Danio rerio Forkhead box P4 (foxp4)

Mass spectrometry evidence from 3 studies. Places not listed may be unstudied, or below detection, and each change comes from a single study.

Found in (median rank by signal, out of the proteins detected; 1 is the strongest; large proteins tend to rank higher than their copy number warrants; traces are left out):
• PAC2 cells — rank 1800 of 6400 (1 study)
• embryo — rank 3400 of 7700 (1 study)
• larval trunk — rank 4500 of 6800 (1 study)